# Cyclic AMP-responsive element-binding protein 3-like protein 4 (CREB3L4) in Homo sapiens [Q8TEY5]

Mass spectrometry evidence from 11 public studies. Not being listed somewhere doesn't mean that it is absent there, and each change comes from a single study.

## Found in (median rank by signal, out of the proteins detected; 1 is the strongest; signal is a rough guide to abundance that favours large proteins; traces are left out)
* MDA-MB-468 cells | no. 7400 of 11000 (1 study)

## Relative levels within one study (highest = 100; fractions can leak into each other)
* LCC2 cells 100, SK-BR-3 cells 96, HCC70 cells 36, MCF7 cells 33, down to HCC1187 cells 19
* T47D cells 100, HCC1419 cells 57, MCF7 cells 39, MDA-MB-157 cells 22, down to CAL-51 cells 15
* MDA-MB-453 cells 100, HCC2157 cells 41, SUM185PE cells 31, HCC1599 cells 31, down to BT-549 cells 15

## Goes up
* human 22Rv1 prostate cancer cells vs human RWPE-1 benign prostate epithelial cells; 22Rv1 prostate cancer cells vs benign RWPE-1 cells, both in MEM: quantified only in 22Rv1 (n=3)
* human LNCaP prostate cancer cells vs human RWPE-1 benign prostate epithelial cells; LNCaP prostate cancer cells vs benign RWPE-1 cells, both in MEM: quantified only in LNCaP (n=3)
* human LNCaP cells grown in charcoal-stripped serum medium; 10 nM R1881 vs ethanol vehicle: 2-fold (n=3)
* human VCaP prostate cancer cells after 2 days in hormone-deprived medium; 1 nM R1881 for 14 h vs DMSO: 1.6-fold (n=3)
* human VCaP prostate cancer cells after 2 days in hormone-deprived medium; 1 nM R1881 for 28 h vs DMSO: 4.9-fold (n=3)

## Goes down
* human 22Rv1 prostate cancer cells; PeS-9 (4 µM, 4 h) vs DMSO vehicle: 2.2-fold (n=3)
* embryoid bodies differentiated from human HS980 embryonic stem cells vs human HS980 embryonic stem cells; embryoid body differentiation vs undifferentiated stem cells: 1.8-fold (n=3)
* human JMSU1 bladder cancer cells; erdafitinib-resistant vs parental: 1.9-fold (n=3)
* human LNCaP cells; compound T (48 h) vs DMSO: 6-fold (n=3)
* human MCF7 breast cancer cells; long-term estrogen-deprived (LTED) vs parental, both serum-starved and unstimulated: 4.3-fold (n=3)
* human MCF7 breast cancer cells; tamoxifen-resistant (TAMR) vs parental, both serum-starved and unstimulated: quantified only in parental 0 min (n=3)
* human SKBR3 cells; 10-fold excess cysteine vs complete medium (24 h): quantified only in complete (n=3)